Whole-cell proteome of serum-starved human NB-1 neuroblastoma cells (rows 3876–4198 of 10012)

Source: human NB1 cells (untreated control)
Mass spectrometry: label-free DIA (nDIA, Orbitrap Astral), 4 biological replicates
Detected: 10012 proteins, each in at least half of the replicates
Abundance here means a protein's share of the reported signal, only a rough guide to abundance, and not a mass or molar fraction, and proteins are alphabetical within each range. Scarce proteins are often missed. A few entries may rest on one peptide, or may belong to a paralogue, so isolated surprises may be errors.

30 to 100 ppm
Gene	Name
ASAP1	Arf-GAP with SH3 domain, ANK repeat and PH domain-containing protein 1
BBLN	Bublin coiled-coil protein
DNAJB6	DnaJ homolog subfamily B member 6
DPH5	Diphthine methyl ester synthase
FASTKD2	FAST kinase domain-containing protein 2, mitochondrial
HERC2	E3 ubiquitin-protein ligase HERC2
IRF2BP1	Interferon regulatory factor 2-binding protein 1
MAP2K4	Dual specificity mitogen-activated protein kinase kinase 4
MPI	Mannose-6-phosphate isomerase
PPFIBP2	Liprin-beta-2
STARD3NL	STARD3 N-terminal-like protein
STEAP3	Metalloreductase STEAP3
TGFBRAP1	Transforming growth factor-beta receptor-associated protein 1
TXNDC9	Thioredoxin domain-containing protein 9
USP13	Ubiquitin carboxyl-terminal hydrolase 13
USP48	Ubiquitin carboxyl-terminal hydrolase 48
YIF1A	Protein YIF1A

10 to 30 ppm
Gene	Description
AACS	Acetoacetyl-CoA synthetase
AAR2	Protein AAR2 homolog
AFF4	AF4/FMR2 family member 4
AFG2B	ATPase family gene 2 protein homolog B
AGGF1	Angiogenic factor with G patch and FHA domains 1
AK4	Adenylate kinase 4, mitochondrial
AK6	Adenylate kinase isoenzyme 6
AKAP1	A-kinase anchor protein 1, mitochondrial
AKAP8	A-kinase anchor protein 8
ALG1	Chitobiosyldiphosphodolichol beta-mannosyltransferase
ANAPC1	Anaphase-promoting complex subunit 1
ANAPC2	Anaphase-promoting complex subunit 2
ANAPC5	Anaphase-promoting complex subunit 5
ANKLE2	Ankyrin repeat and LEM domain-containing protein 2
APIP	Methylthioribulose-1-phosphate dehydratase
APOOL	MICOS complex subunit MIC27
APPL2	DCC-interacting protein 13-beta
ARFGAP3	ADP-ribosylation factor GTPase-activating protein 3
ARHGAP5	Rho GTPase-activating protein 5
ARIH2	E3 ubiquitin-protein ligase ARIH2
ARL6IP1	ADP-ribosylation factor-like protein 6-interacting protein 1
ARL6IP6	ADP-ribosylation factor-like protein 6-interacting protein 6
ARMC9	LisH domain-containing protein ARMC9
ATG16L1	Autophagy-related protein 16-1
ATP11C	Phospholipid-transporting ATPase IG
BABAM1	BRISC and BRCA1-A complex member 1
BAG1	BAG family molecular chaperone regulator 1
BRD7	Bromodomain-containing protein 7
C5orf22	UPF0489 protein C5orf22
C8orf33	UPF0488 protein C8orf33
CAMLG	Guided entry of tail-anchored proteins factor CAMLG
CANT1	Soluble calcium-activated nucleotidase 1
CARD19	Caspase recruitment domain-containing protein 19
CASP6	Caspase-6
CASP7	Caspase-7
CC2D1A	Coiled-coil and C2 domain-containing protein 1A
CCDC25	Coiled-coil domain-containing protein 25
CCNB2	G2/mitotic-specific cyclin-B2
CD99L2	CD99 antigen-like protein 2
CDC40	Pre-mRNA-processing factor 17
CDCA8	Borealin
CENPM	Centromere protein M
CEP250	Centrosome-associated protein CEP250
CEP97	Centrosomal protein of 97 kDa
CETN1	Centrin-1
CHD1	Chromodomain-helicase-DNA-binding protein 1
CHMP6	Charged multivesicular body protein 6
CIC	Protein capicua homolog
CLIP2	CAP-Gly domain-containing linker protein 2
CMTR1	Cap-specific mRNA (nucleoside-2'-O-)-methyltransferase 1
COG1	Conserved oligomeric Golgi complex subunit 1
COL6A1	Collagen alpha-1(VI) chain
COMMD8	COMM domain-containing protein 8
COQ5	2-methoxy-6-polyprenyl-1,4-benzoquinol methylase, mitochondrial
COX15	Heme A synthase COX15
CPNE2	Copine-2
CPT2	Carnitine O-palmitoyltransferase 2, mitochondrial
CRAT	Carnitine O-acetyltransferase
CRBN	Protein cereblon
CRTC2	CREB-regulated transcription coactivator 2
CSRNP3	Cysteine/serine-rich nuclear protein 3
CTNNA2	Catenin alpha-2
CTSL	Procathepsin L
CTTNBP2NL	CTTNBP2 N-terminal-like protein
CWC27	Spliceosome-associated protein CWC27 homolog
DAGLB	Diacylglycerol lipase-beta
DCLK1	Serine/threonine-protein kinase DCLK1
DCTN6	Dynactin subunit 6
DCUN1D1	DCN1-like protein 1
DDX31	ATP-dependent DNA helicase DDX31
DDX59	Probable ATP-dependent RNA helicase DDX59
DENND4C	DENN domain-containing protein 4C
DGLUCY	D-glutamate cyclase, mitochondrial
DHODH	Dihydroorotate dehydrogenase (quinone), mitochondrial
DHRS1	Dehydrogenase/reductase SDR family member 1
DIS3L2	DIS3-like exonuclease 2
DMAC1	Distal membrane-arm assembly complex protein 1
DNAAF10	Dynein axonemal assembly factor 10
DNAJC2	DnaJ homolog subfamily C member 2
DOCK1	Dedicator of cytokinesis protein 1
EDEM3	ER degradation-enhancing alpha-mannosidase-like protein 3
EHBP1	EH domain-binding protein 1
EIF4E2	Eukaryotic translation initiation factor 4E type 2
ELP2	Elongator complex protein 2
EMC8	ER membrane protein complex subunit 8
ENDOG	Endonuclease G, mitochondrial
EP400	E1A-binding protein p400
EPM2AIP1	EPM2A-interacting protein 1
EPN1	Epsin-1
EPN2	Epsin-2
ERBIN	Erbin
ERG28	Ergosterol biosynthetic protein 28 homolog
EVL	Ena/VASP-like protein
EXTL2	Exostosin-like 2
FAM114A2	Protein FAM114A2
FCF1	rRNA-processing protein FCF1 homolog
FDX1	Adrenodoxin, mitochondrial
FIBP	Acidic fibroblast growth factor intracellular-binding protein
FTH1	Ferritin heavy chain
GEMIN7	Gem-associated protein 7
GEMIN8	Gem-associated protein 8
GFM2	Ribosome-releasing factor 2, mitochondrial
GLDC	Glycine dehydrogenase (decarboxylating), mitochondrial
GM2A	Ganglioside GM2 activator
GNPAT	Dihydroxyacetone phosphate acyltransferase
GOLGA5	Golgin subfamily A member 5
GOLPH3L	Golgi phosphoprotein 3-like
GON7	EKC/KEOPS complex subunit GON7
GPAT4	Glycerol-3-phosphate acyltransferase 4
GPATCH4	G patch domain-containing protein 4
GPC1	Glypican-1
GPR107	Protein GPR107
GPR179	Probable G-protein coupled receptor 179
GPSM1	G-protein-signaling modulator 1
GPT2	Alanine aminotransferase 2
GSTM2	Glutathione S-transferase Mu 2
GTF2E2	Transcription initiation factor IIE subunit beta
GTPBP10	GTP-binding protein 10
GTSE1	G2 and S phase-expressed protein 1
HEATR6	HEAT repeat-containing protein 6
HELZ	Probable helicase with zinc finger domain
IBA57	Iron-sulfur cluster assembly factor IBA57, mitochondrial
INCENP	Inner centromere protein
INTS10	Integrator complex subunit 10
INTS14	Integrator complex subunit 14
ITFG1	T-cell immunomodulatory protein
JAM3	Junctional adhesion molecule C
KANK4	KN motif and ankyrin repeat domain-containing protein 4
KIF20A	Kinesin-like protein KIF20A
KIF3A	Kinesin-like protein KIF3A
KMT2A	Histone-lysine N-methyltransferase 2A
KNSTRN	Small kinetochore-associated protein
KRI1	Protein KRI1 homolog
LIX1L	LIX1-like protein
LRP1	Prolow-density lipoprotein receptor-related protein 1
LRPAP1	Alpha-2-macroglobulin receptor-associated protein
MACO1	Macoilin
MAP1A	Microtubule-associated protein 1A
MAP3K2	Mitogen-activated protein kinase kinase kinase 2
MAU2	MAU2 chromatid cohesion factor homolog
MB21D2	Nucleotidyltransferase MB21D2
MEAK7	MTOR-associated protein MEAK7
MED20	Mediator of RNA polymerase II transcription subunit 20
MFAP4	Microfibril-associated glycoprotein 4
MGME1	Mitochondrial genome maintenance exonuclease 1
MICALL1	MICAL-like protein 1
MIS12	Protein MIS12 homolog
MKRN2	E3 ubiquitin-protein ligase makorin-2
MLLT1	Protein ENL
MOSPD2	Motile sperm domain-containing protein 2
MT-CYB	Cytochrome b
MT-ND4	NADH-ubiquinone oxidoreductase chain 4
MTG1	Mitochondrial ribosome-associated GTPase 1
MTR	Methionine synthase
NAGLU	Alpha-N-acetylglucosaminidase
NCBP3	Nuclear cap-binding protein subunit 3
NCKIPSD	NCK-interacting protein with SH3 domain
NDUFAF1	Complex I intermediate-associated protein 30, mitochondrial
NFASC	Neurofascin
NFKB1	Nuclear factor NF-kappa-B p105 subunit
NIPBL	Nipped-B-like protein
NOL10	Nucleolar protein 10
NOP10	H/ACA ribonucleoprotein complex subunit 3
NOSIP	Nitric oxide synthase-interacting protein
NPR2	Atrial natriuretic peptide receptor 2
NRCAM	Neuronal cell adhesion molecule
NSD2	Histone-lysine N-methyltransferase NSD2
NT5C3A	Cytosolic 5'-nucleotidase 3A
NT5C3B	7-methylguanosine phosphate-specific 5'-nucleotidase
NUDT11	Diphosphoinositol polyphosphate phosphohydrolase 3-beta
NUDT16	U8 snoRNA-decapping enzyme
NUDT16L1	Tudor-interacting repair regulator protein
NUF2	Kinetochore protein Nuf2
NUMBL	Numb-like protein
NUP42	Nucleoporin NUP42
ORC5	Origin recognition complex subunit 5
OSBPL11	Oxysterol-binding protein-related protein 11
OSBPL1A	Oxysterol-binding protein-related protein 1
OTUD7B	OTU domain-containing protein 7B
OTULIN	Ubiquitin thioesterase otulin
P3H4	Endoplasmic reticulum protein SC65
PACS1	Phosphofurin acidic cluster sorting protein 1
PCBP3	Poly(rC)-binding protein 3
PDPK2P	Putative 3-phosphoinositide-dependent protein kinase 2
PHLDB1	Pleckstrin homology-like domain family B member 1
PIP4K2A	Phosphatidylinositol 5-phosphate 4-kinase type-2 alpha
PIR	Pirin
PLEKHM2	Pleckstrin homology domain-containing family M member 2
PMF1	Polyamine-modulated factor 1
POLD3	DNA polymerase delta subunit 3
POLG2	DNA polymerase subunit gamma-2
POLR1B	DNA-directed RNA polymerase I subunit RPA2
POLR1E	DNA-directed RNA polymerase I subunit RPA49
POLR2D	DNA-directed RNA polymerase II subunit RPB4
POLR3C	DNA-directed RNA polymerase III subunit RPC3
POU2F1	POU domain, class 2, transcription factor 1
PPP4R2	Serine/threonine-protein phosphatase 4 regulatory subunit 2
PPP4R3B	Serine/threonine-protein phosphatase 4 regulatory subunit 3B
PRKAA2	5'-AMP-activated protein kinase catalytic subunit alpha-2
PRKAB1	5'-AMP-activated protein kinase subunit beta-1
PRKD2	Serine/threonine-protein kinase D2
PRORP	Mitochondrial ribonuclease P catalytic subunit
PRR36	Proline-rich protein 36
PRTFDC1	Phosphoribosyltransferase domain-containing protein 1
PSME4	Proteasome activator complex subunit 4
PUDP	Pseudouridine-5'-phosphatase
RAB33A	Ras-related protein Rab-33A
RABGAP1L	Rab GTPase-activating protein 1-like
RAI14	Ankycorbin
RALGAPA1	Ral GTPase-activating protein subunit alpha-1
RBKS	Ribokinase
RBM5	RNA-binding protein 5
RBM7	RNA-binding protein 7
REEP3	Receptor expression-enhancing protein 3
REEP4	Receptor expression-enhancing protein 4
RETREG2	Reticulophagy regulator 2
RLN1	Prorelaxin H1
RPAP1	RNA polymerase II-associated protein 1
RPP38	Ribonuclease P protein subunit p38
RPP40	Ribonuclease P protein subunit p40
RRAGB	Ras-related GTP-binding protein B
RRAS2	Ras-related protein R-Ras2
RTF2	Replication termination factor 2
SAP130	Histone deacetylase complex subunit SAP130
SBNO2	Protein strawberry notch homolog 2
SCAF8	SR-related and CTD-associated factor 8
SCFD2	Sec1 family domain-containing protein 2
SDAD1	Protein SDA1 homolog
SDC1	Syndecan-1
SFXN4	Sideroflexin-4
SGSH	N-sulphoglucosamine sulphohydrolase
SH3BGRL2	SH3 domain-binding glutamic acid-rich-like protein 2
SHPRH	E3 ubiquitin-protein ligase SHPRH
SHROOM2	Protein Shroom2
SIL1	Nucleotide exchange factor SIL1
SLC12A9	Solute carrier family 12 member 9
SLC25A15	Mitochondrial ornithine transporter 1
SLC33A1	Acetyl-coenzyme A transporter 1
SLC67A1	Solute carrier family 67 member A1
SMARCA2	SWI/SNF-related matrix-associated actin-dependent regulator of chromatin subfamily A member 2
SMARCAD1	SWI/SNF-related matrix-associated actin-dependent regulator of chromatin subfamily A containing DEAD/H box 1
SMYD3	Histone-lysine N-methyltransferase SMYD3
SPNS1	Protein spinster homolog 1
SRA1	Steroid receptor RNA activator 1
STAT5A	Signal transducer and activator of transcription 5A
STK10	Serine/threonine-protein kinase 10
STRBP	Spermatid perinuclear RNA-binding protein
STRN	Striatin
SUDS3	Sin3 histone deacetylase corepressor complex component SDS3
SULT4A1	Sulfotransferase 4A1
SURF2	Surfeit locus protein 2
SYN2	Synapsin-2
SYNGR3	Synaptogyrin-3
SYVN1	E3 ubiquitin-protein ligase synoviolin
TBL1X	F-box-like/WD repeat-containing protein TBL1X
TBX3	T-box transcription factor TBX3
TENM4	Teneurin-4
THADA	tRNA (32-2'-O)-methyltransferase regulator THADA
THOC5	THO complex subunit 5
TIMM10B	Mitochondrial import inner membrane translocase subunit Tim10 B
TIMM29	Mitochondrial import inner membrane translocase subunit Tim29
TLE3	Transducin-like enhancer protein 3
TMEM126B	Complex I assembly factor TMEM126B, mitochondrial
TMEM14C	Transmembrane protein 14C
TMEM209	Transmembrane protein 209
TNRC6C	Trinucleotide repeat-containing gene 6C protein
TOM1L2	TOM1-like protein 2
TPBGL	Trophoblast glycoprotein-like
TRAPPC5	Trafficking protein particle complex subunit 5
TRIM56	E3 ubiquitin-protein ligase TRIM56
TSEN54	tRNA-splicing endonuclease subunit Sen54
TTC28	Tetratricopeptide repeat protein 28
TTI2	TELO2-interacting protein 2
TTK	Dual specificity protein kinase TTK
TXNDC15	Thioredoxin domain-containing protein 15
TXNL4A	Thioredoxin-like protein 4A
UBAP1	Ubiquitin-associated protein 1
UBE2S	Ubiquitin-conjugating enzyme E2 S
UNG	Uracil-DNA glycosylase
URI1	Unconventional prefoldin RPB5 interactor 1
URM1	Ubiquitin-related modifier 1
USE1	Vesicle transport protein USE1
USF1	Upstream stimulatory factor 1
USP24	Ubiquitin carboxyl-terminal hydrolase 24
USP3	Ubiquitin carboxyl-terminal hydrolase 3
UTP11	Probable U3 small nucleolar RNA-associated protein 11
UTP6	U3 small nucleolar RNA-associated protein 6 homolog
VAMP4	Vesicle-associated membrane protein 4
VIPAS39	Spermatogenesis-defective protein 39 homolog
VPS39	Vam6/Vps39-like protein
VPS53	Vacuolar protein sorting-associated protein 53 homolog
VPS72	Vacuolar protein sorting-associated protein 72 homolog
WAPL	Wings apart-like protein homolog
WDR45B	WD repeat domain phosphoinositide-interacting protein 3
WIPF2	WAS/WASL-interacting protein family member 2
WRNIP1	ATPase WRNIP1
XRCC4	DNA repair protein XRCC4
YTHDC2	3'-5' RNA helicase YTHDC2
YTHDF1	YTH domain-containing family protein 1
ZC3H13	Zinc finger CCCH domain-containing protein 13
ZC3H4	Zinc finger CCCH domain-containing protein 4
ZC3HC1	Zinc finger C3HC-type protein 1
ZFPL1	Zinc finger protein-like 1
ZMYM3	Zinc finger MYM-type protein 3
ZNF346	Zinc finger protein 346
ZZEF1	Zinc finger ZZ-type and EF-hand domain-containing protein 1